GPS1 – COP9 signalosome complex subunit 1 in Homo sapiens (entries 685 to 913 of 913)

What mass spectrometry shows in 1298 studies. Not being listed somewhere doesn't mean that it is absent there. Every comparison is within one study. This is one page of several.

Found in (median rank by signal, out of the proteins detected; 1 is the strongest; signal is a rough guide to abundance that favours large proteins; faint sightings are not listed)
• MDA-MB-435 cells  no. 1300 of 2000 (1 study)
• NBL-S cells  no. 1800 of 3900 (1 study)
• SCC-25 cells  no. 1700 of 3300 (1 study)
• small airway  no. 1500 of 2600 (1 study)
• 786-O cells  no. 1400 of 2200 (1 study)
• hepatocytes  no. 2000 of 4500 (5 studies, 1700 to 2800)
• mature monocyte-derived dendritic cells (Homo sapiens with human herpesvirus 1)  no. 1800 of 3800 (1 study)
• liver  no. 2100 of 4800 (18 studies, middle half 1700 to 2400)
• HaCaT cells (Homo sapiens with Human alphaherpesvirus 1)  no. 2300 of 5800 (1 study)
• mature monocyte-derived dendritic cells  no. 1800 of 3800 (1 study)
• CHLA-266 cells  no. 1600 of 2700 (1 study)
• ovarian carcinoma  no. 2000 of 4400 (1 study)
• OMM2.5 cells  no. 1700 of 3400 (1 study)
• meibomian gland carcinoma cells  no. 1800 of 3800 (1 study)
• high-grade glioma  no. 2000 of 4600 (1 study)
• cortical neurons  no. 1400 of 2200 (1 study)
• NCI-H292 cells  no. 1400 of 2000 (1 study)
• pancreatic ductal adenocarcinoma xenograft (Homo sapiens with Mus musculus)  no. 1600 of 2800 (1 study)
• appendix  no. 1400 of 2000 (1 study)
• kidney  no. 1800 of 3600 (6 studies, 1700 to 2600)
• conventional CD4+ T cells  no. 1700 of 3000 (1 study)
• metastatic tumor  no. 1400 of 2100 (1 study)
• SF188 cells  no. 1600 of 2800 (1 study)
• PANC-1 and stellate cell co-culture  no. 1400 of 2000 (1 study)
• monocyte-derived mature dendritic cells (Homo sapiens with Human alphaherpesvirus 1)  no. 1900 of 3900 (1 study)
• C3A cells  no. 1800 of 3400 (1 study)
• mature monocyte-derived dendritic cells (Homo sapiens with human herpesvirus 2)  no. 1900 of 3800 (1 study)
• Huh7 cells (Homo sapiens with SARS coronavirus)  no. 2500 of 6500 (1 study)
• K029A cells  no. 2600 of 6600 (1 study)
• esophageal epithelium  no. 1600 of 2500 (1 study)
• WI-38 cells  no. 1600 of 2500 (1 study)
• jejunal enteroids  no. 2600 of 6700 (1 study)
• H1792 cells  no. 1700 of 2900 (1 study)
• endometrium  no. 2000 of 4000 (1 study)
• OKF6/TERT1 cells  no. 2100 of 4100 (1 study)
• placenta  no. 1600 of 2500 (1 study)
• ascending colon  no. 1500 of 2300 (1 study)
• regulatory T cells  no. 1800 of 3100 (1 study)
• CuFi-5 cells  no. 2000 of 3700 (1 study)
• sonicate fluid  no. 1700 of 2700 (1 study)
• KM12 cells  no. 2400 of 5500 (2 studies, 2200 to 2600)
• A431/CCKBR cells  no. 1900 of 3500 (1 study)
• OCI cells  no. 1700 of 2900 (1 study)
• carotid artery  no. 1500 of 2200 (1 study)
• 3D bone model  no. 1900 of 3300 (1 study)
• valve interstitial cells  no. 2900 of 7600 (1 study)
• monocytes  no. 1800 of 2900 (4 studies, 1400 to 2200)
• GP2d cells  no. 2600 of 6200 (1 study)
• jejunal mucosa  no. 2700 of 6400 (1 study)
• urinary bladder  no. 2300 of 4600 (1 study)
• low-grade serous ovarian carcinoma cell lines  no. 2500 of 5500 (1 study)
• anus  no. 1700 of 2600 (1 study)
• acute myeloid leukemia cells  no. 2200 of 4300 (1 study)
• hepatocyte-like cells  no. 1900 of 3300 (1 study)
• bronchoalveolar lavage fluid  no. 1900 of 3200 (2 studies, 1000 to 2800)
• HGEK-16 gingival keratinocytes (Homo sapiens with Aggregatibacter aphrophilus)  no. 2000 of 3300 (1 study)
• HGEK-16 gingival keratinocytes (Homo sapiens with Aggregatibacter actinomycetemcomitans)  no. 2000 of 3300 (1 study)
• gingival crevicular fluid (Homo sapiens with microbial community)  no. 1700 of 2500 (1 study)
• UPMM3 cells  no. 2000 of 3200 (1 study)
• epithelium overlying fibroblastic foci  no. 1800 of 2500 (1 study)
• macrophages  no. 2200 of 3900 (1 study)
• jejunal enterocytes  no. 2800 of 6200 (1 study)
• glioblastoma tumor  no. 2000 of 3100 (1 study)
• Hs 578T cells  no. 2700 of 5600 (2 studies, 2600 to 2800)
• HGEK-16 gingival keratinocytes  no. 2000 of 3100 (1 study)
• N/TERT-1 keratinocytes  no. 3000 of 6900 (1 study)
• hepatocyte spheroids  no. 2200 of 3700 (1 study)
• NCI-H929 cells  no. 3300 of 8500 (1 study)
• aortic smooth muscle cells  no. 2600 of 5300 (1 study)
• THP-1 cells (Homo sapiens with Mycobacterium marinum)  no. 2000 of 3100 (1 study)
• RH36 cells  no. 2400 of 4300 (1 study)
• kidney tubulointerstitium  no. 3000 of 6800 (1 study)
• MCF7-TR cells  no. 2100 of 3100 (1 study)
• HGEK-16 gingival keratinocytes (Homo sapiens with Aggregatibacter aphrophilus with Aggregatibacter actinomycetemcomitans)  no. 2100 of 3300 (1 study)
• HCT-15 cells  no. 2900 of 5900 (2 studies, 1400 to 4300)
• pleura  no. 2800 of 5500 (1 study)
• liver spheroids  no. 3000 of 5900 (1 study)
• OV231 cells  no. 3300 of 7200 (1 study)
• ileum  no. 2400 of 3500 (1 study)
• rectal cancer  no. 2500 of 4000 (1 study)
• aortic valve  no. 2500 of 3800 (1 study)
• intermediate monocytes  no. 2600 of 4100 (1 study)
• JJN-3 cells  no. 3800 of 8400 (1 study)
• mammary xenograft tumor (Homo sapiens with Mus musculus)  no. 4000 of 8100 (1 study)
• proximal tubular epithelial cells  no. 3800 of 6400 (1 study)
• PEO1 cells  no. 3900 of 6300 (1 study)
• D283 Med cells  no. 4900 of 9600 (1 study)
• metastatic pancreatic ductal adenocarcinoma tumor  no. 4600 of 7000 (1 study)

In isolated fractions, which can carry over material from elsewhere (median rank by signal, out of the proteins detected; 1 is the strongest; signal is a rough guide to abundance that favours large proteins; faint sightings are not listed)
• HEK293T cells, lysosomes  no. 260 of 2600 (1 study)
• red blood cells, membranes  no. 240 of 1100 (1 study)
• MT-2 cells, culture medium (Homo sapiens with human T-lymphotropic virus 1)  no. 220 of 830 (1 study)
• LNCaP cells, extracellular vesicles  no. 500 of 3800 (1 study)
• HEK293T cells, gel filtration complex fractions  no. 330 of 1500 (1 study)
• K562 cells, NP-40-soluble fraction  no. 630 of 5400 (1 study)
• HEK293 cells, soluble fraction  no. 640 of 4300 (1 study)
• HEK293 cells, cytosol  no. 580 of 3500 (1 study)
• rhabdomyosarcoma cells, membranes  no. 700 of 4500 (1 study)
• Jurkat cells, extracellular vesicles  no. 630 of 3600 (1 study)
• C-33 A cells, cytoplasm  no. 520 of 2300 (1 study)
• breast fibroblasts, extracellular vesicles  no. 480 of 1900 (1 study)
• HEK293F cells, cytoplasm  no. 900 of 5700 (1 study)
• BEAS-2B cells, cytoplasm  no. 800 of 3800 (1 study)
• engineered vascular tissue, ECM-enriched extract (guanidine)  no. 1100 of 7800 (1 study)
• IMR-90 cells, soluble fraction  no. 1100 of 7100 (1 study)
• MDA-MB-231 cells, cytosol  no. 860 of 4200 (1 study)
• IMR-90 cells, insoluble fraction  no. 1100 of 7300 (1 study)
• engineered vascular tissue, soluble extract  no. 1200 of 8100 (1 study)
• HBEC34-KT cells, culture medium  no. 970 of 5000 (1 study)
• fibroblasts, cytosol (Homo sapiens with Murine respirovirus)  no. 1100 of 5900 (1 study)
• fibroblasts, cytosol  no. 1100 of 6100 (1 study)
• HEK293 cells, culture medium  no. 720 of 2500 (1 study)
• vascular smooth muscle cells, extracellular vesicles  no. 890 of 3900 (1 study)
• HEK293F cells, cytosol  no. 790 of 2900 (1 study)
• foreskin fibroblasts, cytoplasm  no. 1200 of 5900 (1 study)
• Huh7 cells, cytoplasm  no. 1200 of 5700 (1 study)
• T128 cells, cell surface  no. 820 of 2800 (1 study)
• HEK293 cells, nucleoplasm  no. 1000 of 4000 (1 study)
• MDA-MB-231 cells, nucleus  no. 1100 of 4600 (1 study)
• neuroblastoma xenograft, plasma membrane  no. 1100 of 4400 (1 study)
• HUVEC, culture medium  no. 920 of 3100 (1 study)
• cerebral cortex, synaptoneurosomes  no. 1300 of 5400 (1 study)
• LS1034 cells, culture medium  no. 1300 of 5700 (1 study)
• kidney organoids, cellular fraction  no. 1100 of 4100 (1 study)
• brain white matter, myelin  no. 1200 of 4600 (1 study)
• cancer-associated fibroblasts, culture medium  no. 1200 of 4100 (1 study)
• angular gyrus, Sarkosyl-soluble fraction  no. 1200 of 4000 (1 study)
• lung cancer cell lines, culture medium  no. 1200 of 4100 (1 study)
• angular gyrus, sarkosyl-insoluble fraction  no. 1700 of 7500 (1 study)
• LAPC-4 cells, extracellular vesicles  no. 1600 of 5600 (1 study)
• fibroblasts, nucleus  no. 1900 of 6600 (1 study)
• fibroblasts, nucleus (Homo sapiens with Murine respirovirus)  no. 1900 of 6600 (1 study)

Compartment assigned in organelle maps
• cytosol  U2OS cells, HFFF2 cells, HEK293 cells, SGBS preadipocytes, THP-1 cells, CFBE41o- cells, A549 cells
• cytoplasm  MRC-5 cells, fibroblasts
• cytosol, including cytoskeleton  HCC827 cells, NCI-H322 cells, U251 cells

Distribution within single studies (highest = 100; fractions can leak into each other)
• liver sinusoidal endothelial cells 100, hepatic stellate cells 53, hepatocytes 24, Kupffer cells 14
• HFE cells 100, MKN cells 56, NUGC cells 42
• GIN8 cells 100, GIN31 cells 92, GIN28 cells 46, astrocytes 43
• red blood cells 100, reticulocytes 66, bone marrow reticulocytes 27
• fractions of neural stem cells: cytosol 100, whole 94, nucleus 47

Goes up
• PeS-9 (4 µM, 48 h) vs DMSO vehicle [human 22Rv1 prostate cancer cells]: 1.7× (n=3)
• cortical organoids (IDMA medium) vs undifferentiated iPSCs [10-week cortical organoids differentiated from human induced pluripotent stem cells vs human induced pluripotent stem cells (UCLiOO017-A-1 line)]: 1.8× (n=3)
• heat shock vs control [crude chromatin fraction of human HEK293 cells]: 3.9× (n=3)
• heat shock followed by recovery vs control [crude chromatin fraction of human HEK293 cells]: 3.8× (n=3)
• TSPAN3 overexpression vs CD63 overexpression [extracellular vesicles from human HEK-293T cells]: 2.8× (n=3)
• MG132 vs DMSO in cysteine-free medium [human HEK293T cells]: 2.6× (n=4)
• HNF4A DNA-binding domain deletion vs wild type, at day 16 [immature hepatocytes (day 16 of differentiation) derived from human embryonic stem cells]: 1.6× (n=4)
• day 12 vs day 0 of neuronal differentiation [H9 human embryonic stem cells differentiating into induced neurons by NGN2 induction]: 1.4× (n=2)
• day 60 vs day 5 of maturation, cTnC D65A mutant [human iPSC-derived cardiomyocytes]: 1.5× (n=3)
• Plasmax vs DMEM culture medium [human MDA-MB-231BR breast cancer cells]: quantified only in Plasmax (n=3)
• 2 days after wounding vs 1 day after wounding [full-thickness skin biopsies from leg wounds of healthy older adults]: 1.4× (n=14)
• TNF plus cycloheximide (24 h) vs before treatment [culture supernatant of human THP-1 cells]: 2.5× (n=4)

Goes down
• EBV infection (4 days) vs uninfected [primary B cells isolated from human peripheral blood and cultured]: 1.3× (n=3)
• EBV infection (7 days) vs uninfected [primary B cells isolated from human peripheral blood and cultured]: 1.4× (n=3)
• EBV infection (14 days) vs uninfected [primary B cells isolated from human peripheral blood and cultured]: 1.3× (n=3)
• bone marrow (immature) reticulocytes vs circulating reticulocytes [human bone marrow reticulocytes vs human circulating reticulocytes isolated from peripheral blood]: 2.4× (n=4)
• neoplastic parenchyma vs histologically healthy acinar parenchyma [microdissected parenchymal regions of pancreas from pancreatic ductal adenocarcinoma patients]: 1.9× (n=9)
• MRPS27 knockout vs wild type [human HEK293 cells]: 1.6× (n=4)
• Torin2 (24 h) vs DMSO [human HMC3 microglial cells]: 1.6× (n=3)
• day 7 of differentiation vs day 0 iPSCs [human Ff-I01 iPSCs differentiated into hepatocyte-like cells in 2D culture]: 2× (n=3)
• day 9 of differentiation vs day 0 iPSCs [human Ff-I01 iPSCs differentiated into hepatocyte-like cells in 2D culture]: 1.8× (n=3)
• day 11 of differentiation vs day 0 iPSCs [human Ff-I01 iPSCs differentiated into hepatocyte-like cells in 2D culture]: 2.3× (n=3)
• day 13 of differentiation vs day 0 iPSCs [human Ff-I01 iPSCs differentiated into hepatocyte-like cells in 2D culture]: 2.6× (n=3); this study has 2 more such comparisons
• TGF-beta (24 h) vs unstimulated [human NCI-H1975 lung carcinoma cells]: 1.8× (n=3)

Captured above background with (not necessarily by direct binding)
• 3xFLAG-AMBRA1 pull-down vs 3xFLAG alone, both with pevonedistat [anti-FLAG pull-downs from human BT-12 atypical teratoid rhabdoid tumor cells]: 2.2× (n=5)
• 3xFLAG-AMBRA1 pull-down vs 3xFLAG alone, both with pevonedistat [anti-FLAG pull-downs from human BT-16 atypical teratoid rhabdoid tumor cells]: 3.4× (n=5)
• 3xFLAG-AMBRA1 pull-down vs 3xFLAG alone, both with pevonedistat [anti-FLAG pull-downs from human CHLA-06 atypical teratoid rhabdoid tumor cells]: 2.8× (n=5)
• V5-CT45 pull-down vs V5 alone [anti-V5 pull-downs from human COV318 ovarian cancer cells]: quantified only in COV318 V5-CT45 (n=3)
• CSA-mClover pull-down vs untagged parental cell pull-down [GFP-Trap pull-downs from chromatin-enriched extracts of human HCT116 cells]: 28× (n=6)
• CSA-mClover pull-down vs untagged parental cell pull-down, untreated cells [GFP-Trap pull-downs from chromatin-enriched extracts of human HCT116 cells]: 40× (n=2)
• CSA-mClover pull-down vs untagged parental cell pull-down, UV-irradiated cells [GFP-Trap pull-downs from chromatin-enriched extracts of human HCT116 cells]: 48× (n=2)
• NEDD8 bait vs empty beads [affinity enrichments from human HEK293 cell extracts]: 33× (n=3)
• pS65-NEDD8 bait vs empty beads [affinity enrichments from human HEK293 cell extracts]: 25× (n=3)
• non-hydrolyzable pS65-NEDD8 bait vs empty beads [affinity enrichments from human HEK293 cell extracts]: 7.7× (n=3)
• ubiquitin bait vs empty beads [affinity enrichments from human HEK293 cell extracts]: 7.9× (n=3); this study has 2 more such comparisons
• EGFP-MAST1 truncation mast27 pull-down vs EGFP alone [GFP-Trap pull-downs from human HEK293 cells overexpressing EGFP-tagged constructs]: 12× (n=3)
• EGFP-MAST1 truncation mast116 pull-down vs EGFP alone [GFP-Trap pull-downs from human HEK293 cells overexpressing EGFP-tagged constructs]: 12× (n=3)
• EGFP-MAST1 truncation mast168 pull-down vs EGFP alone [GFP-Trap pull-downs from human HEK293 cells overexpressing EGFP-tagged constructs]: 13× (n=3)
• FLAG-SCRIB pull-down vs control pull-down [anti-FLAG pull-downs from human HEK293T cells]: 12× (n=9)
• H1.2 pull-down vs empty beads [Strep-Tactin pull-downs from human HEK293T cell lysate]: 11× (n=3)
• ubiquitin pull-down vs empty beads [Strep-Tactin pull-downs from human HEK293T cell lysate]: 25× (n=3)
• H1.2 pull-down vs beads only [Strep-tag pull-downs from human HEK293T cell lysate with recombinant H1.2 bait vs Strep-tag pull-downs from human HEK293T cell lysate with no bait protein]: quantified only in H1.2 wild-type (n=3)
• Strep-tagged ubiquitin pull-down vs empty beads [Strep-Tactin pull-downs from human HEK293T whole cell extract]: 3.3× (n=3)
• ARL6IP1-FAM134B heterodimer (V1-ARL6IP1/V2-FAM134B) pull-down vs Venus control [GFP-Trap pull-downs from human HEK293T cells transiently expressing split-Venus constructs]: 2.9× (n=3)
• PSMA4-BirA* pull-down vs BirA* alone [streptavidin pull-downs from human HEK293T (Flp-In T-REx 293) cells with tetracycline-induced expression of the biotin ligase BirA*, grown with biotin]: 6.6× (n=4)
• FLAG-STREP-Elongin-C/MYC-Elongin-B pull-down vs FLAG-STREP empty vector pull-down [anti-FLAG/STREP affinity purifications from human HEK293T cells]: quantified only in Elongin-C bait (n=3)
• V5-CT45 pull-down vs V5 alone [anti-V5 pull-downs from human OVCAR5 ovarian cancer cells]: quantified only in OVCAR5 V5-CT45 (n=3)
• TwinStrep-CCT1 pull-down vs mock translation [StrepTactin pull-downs from in vitro translation reactions in rabbit reticulocyte lysate]: 3.6× (n=3)
• TwinStrep-CCT3 pull-down vs mock translation [StrepTactin pull-downs from in vitro translation reactions in rabbit reticulocyte lysate]: 6.3× (n=3)
• TurboID-TRIM52 pull-down vs TurboID-EGFP pull-down, both untreated [streptavidin pull-downs of biotinylated proteins from human RKO cells expressing TurboID-TRIM52 vs streptavidin pull-downs of biotinylated proteins from human RKO cells expressing TurboID-EGFP]: 2.5× (n=3)
• TurboID-CSN5 with biotin vs without biotin [streptavidin pull-downs from human RPMI8226 cells expressing TurboID-CSN5]: 7.9× (n=3)

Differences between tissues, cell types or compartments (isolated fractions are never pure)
• isolated cerebral vessels vs bulk cortical tissue [cortical brain tissue of healthy adult humans]: 2.2× lower (n=4)
• nucleus vs cytoplasm in mock-infected cells [Homo sapiens cultured cells]: 1.5× lower (n=4)
• exomeres vs extracellular vesicle pellet, 2D culture [conditioned medium of human DiFi colorectal cancer cells]: 2.6× higher (n=3)
• supermeres vs extracellular vesicle pellet, 3D culture [conditioned medium of human DiFi colorectal cancer cells]: quantified only in EV pellet 3D (n=3)
• nuclear vs cytoplasmic fraction, mock-infected [Homo sapiens foreskin fibroblasts]: 2.2× lower (n=3)
• nuclear fraction vs cytoplasmic fraction [Homo sapiens HEK293F cells]: 2× lower (n=4)
• microsomes vs cell lysate [human HEK293T cells expressing cleavable epitope-tagged REEP5]: 1.3× lower (n=3)
• microsomes vs cell lysate [human HEK293T cells expressing cleavable epitope-tagged SEC61b]: 1.4× lower (n=3)
• hepatic stellate cells vs hepatocytes [Homo sapiens]: 2.2× higher (n=3)
• liver sinusoidal endothelial cells vs hepatocytes [Homo sapiens]: 3.8× higher (n=3)
• MCF-7 vs HEK293 cells [Homo sapiens]: 1.7× lower (n=3)
• nucleus vs whole cell input [human neural stem cells]: 1.7× lower (n=4)
• nucleus vs cytosol [human neural stem cells]: 2× lower (n=4)
• PC3 vs 22RV1 cells, both vehicle controls in full medium [Homo sapiens]: 1.9× higher (n=2)
• extruded nanovesicles vs whole cell lysate [Homo sapiens trophectoderm stem cells]: 3.3× lower (n=5)

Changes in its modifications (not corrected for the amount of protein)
• S468 phosphorylation (Q13098): 2 µM rosiglitazone vs solvent control [differentiated human SGBS adipocytes at day 12]: 2.8× lower (n=4)
• S468 phosphorylation (Q13098): differentiated adipocytes (solvent) vs preadipocytes [differentiated human SGBS adipocytes at day 12 vs human SGBS preadipocytes]: 3.4× higher (n=4)
• S474 phosphorylation (Q13098): 30 min anti-IgM stimulation vs unstimulated, both with DMSO solvent [human BL-2 Burkitt lymphoma cells]: 1.5× higher (n=2)
• S474 phosphorylation (Q13098): monkeypox virus infection (24 h) vs mock [human foreskin fibroblast HFF-1 cells]: 3.6× higher (n=5)
• S474 phosphorylation (Q13098): MRTX1257 (24 h) vs DMSO [human MIA PaCa-2 pancreatic cancer cells]: 1.7× higher (n=4)
• S474 phosphorylation (Q13098): z-VAD-FMK added to carfilzomib vs carfilzomib alone [human MM.1S multiple myeloma cells]: 2.4× lower (n=3)
• S474 phosphorylation (Q13098): cisplatin for 24 h vs untreated, V5-CT45 cells [human OVCAR5 ovarian cancer cells]: 2.2× higher (n=4)
• S474 phosphorylation (Q13098): vvDD-IL2 vaccinia virus infection vs mock [human PANC-1 pancreatic carcinoma cells]: 1.4× higher (n=4)
• S483 phosphorylation (Q13098): monkeypox virus infection (24 h) vs mock [human foreskin fibroblast HFF-1 cells]: quantified only in MPXV 24 h (n=5)
• S483 phosphorylation (Q13098): vvDD-IL2 vaccinia virus infection vs mock [human PANC-1 pancreatic carcinoma cells]: 1.9× higher (n=4)
• S483 phosphorylation (Q13098): DYRK1A(WT)-SFB overexpression vs parental [human RPE-1 retinal pigment epithelial cells]: 1.4× lower (n=4)
• T479 phosphorylation (Q13098): 30 min anti-IgM stimulation vs unstimulated, both with DMSO solvent [human BL-2 Burkitt lymphoma cells]: 1.5× lower (n=2)
• T479 phosphorylation (Q13098): MRTX1257 (24 h) vs DMSO [human NCI-H358 lung cancer cells]: 1.7× lower (n=4)
• T479 phosphorylation (Q13098): monkeypox virus infection (24 h) vs mock [human foreskin fibroblast HFF-1 cells]: 1.9× higher (n=5)
• T479 phosphorylation (Q13098): activation for 18 h vs unstimulated [human Jurkat T cells]: 1.6× lower (n=3)
• T479 phosphorylation (Q13098): MRTX1257 (24 h) vs DMSO [human MIA PaCa-2 pancreatic cancer cells]: 1.8× lower (n=4)
• T479 phosphorylation (Q13098): 18 nM carfilzomib (24 h) vs DMSO [human MM.1S multiple myeloma cells]: 3.8× lower (n=3)
• T479 phosphorylation (Q13098): okadaic acid vs untreated [human retinal pigment epithelial cells]: 1.6× higher (n=3)
• T479 phosphorylation (Q13098): DYRK1A(WT)-SFB overexpression vs parental [human RPE-1 retinal pigment epithelial cells]: 4.1× lower (n=4)
• T479 phosphorylation (Q13098): kinase-dead DYRK1A(K188R)-SFB vs wild-type DYRK1A-SFB overexpression [human RPE-1 retinal pigment epithelial cells]: 4.4× higher (n=4)
• T479 phosphorylation (Q13098): 2 µM rosiglitazone vs solvent control [differentiated human SGBS adipocytes at day 12]: 2.4× higher (n=4)
• T479 phosphorylation (Q13098): differentiated adipocytes (solvent) vs preadipocytes [differentiated human SGBS adipocytes at day 12 vs human SGBS preadipocytes]: 3.3× lower (n=4)
• T479 phosphorylation (Q13098): 4 days vs 0 min of differentiation [human pluripotent stem cells differentiating into cerebral organoids]: 1.3× lower (n=4)
• T479 phosphorylation (Q13098): 8 days vs 0 min of differentiation [human pluripotent stem cells differentiating into cerebral organoids]: 1.6× lower (n=4)